Isoleucyl-tRNA synthetase 2, mitochondrial (IARS2) in Chlorocebus sabaeus

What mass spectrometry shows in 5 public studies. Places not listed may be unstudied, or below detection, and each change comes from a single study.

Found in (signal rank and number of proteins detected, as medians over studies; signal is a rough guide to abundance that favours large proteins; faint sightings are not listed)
  Vero E6 cells (Chlorocebus sabaeus with Severe acute respiratory syndrome coronavirus 2) | #800 of 4300 (4 studies, 790 to 2200)
  COS-7 cells | #1800 of 7900 (1 study)
  Vero E6 cells | #1600 of 5100 (2 studies, 970 to 2200)